**UNCX Homeobox protein unc-4 homolog, Homo sapiens [A6NJT0]**

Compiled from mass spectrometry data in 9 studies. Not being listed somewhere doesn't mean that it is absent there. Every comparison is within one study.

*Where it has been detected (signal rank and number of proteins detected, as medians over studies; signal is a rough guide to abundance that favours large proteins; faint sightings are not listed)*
• KG-1a cells [no. 1200 of 6000 (1 study)]
• KG-1 cells [no. 1800 of 6000 (1 study)]
• interventricular septum [no. 2300 of 5400 (1 study)]
• NB4 cells [no. 3000 of 6000 (1 study)]
• medulloblastoma [no. 4000 of 7700 (2 studies, 3900 to 4100)]
• medulloblastoma tumor [no. 4100 of 8300 (1 study)]
• induced neurons [no. 4000 of 7600 (1 study)]
• OCI-AML3 cells [no. 3900 of 6000 (1 study)]
• PL-21 cells [no. 3800 of 5700 (1 study)]
• HEK293T cells [no. 5200 of 8000 (2 studies, 5000 to 5500)]

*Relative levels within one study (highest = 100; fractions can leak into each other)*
• KG-1a cells 100, KG-1 cells 49, NB4 cells 20, PL-21 cells 12, down to U-937 cells 2

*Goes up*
• day 7 of neuronal induction vs undifferentiated iPSCs, in human iPSC-derived cells carrying doxycycline-inducible NGN2, cultured feeder-free: quantified only in Day 7 neurons (n=3)
• day 14 of neuronal induction vs undifferentiated iPSCs, in human iPSC-derived cells carrying doxycycline-inducible NGN2, cultured feeder-free: quantified only in Day 14 neurons (n=3)

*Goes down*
• MG132 vs DMSO in complete medium, in human HEK293T cells: 2x (n=4)
• MG132 vs DMSO in cysteine-free medium, in human HEK293T cells: 2.4x (n=4)
• MLN4924 vs DMSO in cysteine-free medium, in human HEK293T cells: 2.3x (n=4)

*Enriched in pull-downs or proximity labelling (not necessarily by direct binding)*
• MAFG miniTurbo pull-down (DMSO) vs NLS-miniTurbo control, in streptavidin pull-downs of biotinylated proteins from human HEK293T cells expressing miniTurbo fusions: quantified only in MAFG DMSO (n=2)